Cytochrome d ubiquinol oxidase, subunit II (ZMO1572), Zymomonas mobilis

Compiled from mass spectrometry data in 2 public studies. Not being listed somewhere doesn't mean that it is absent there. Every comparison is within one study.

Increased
* ammonium-limited shift to N2 fixation (2 h) vs ammonium-replete control at 2 h, in anaerobic minimal-medium cultures of Zymomonas mobilis ZM4 grown on glucose: 1.8× (n=2)

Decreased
* 25% hydrolysate vs minimal medium, in Zymomonas mobilis ZM4 cultures grown anaerobically: 1.5× (n=3)
* 50% hydrolysate vs minimal medium, in Zymomonas mobilis ZM4 cultures grown anaerobically: 1.7× (n=3)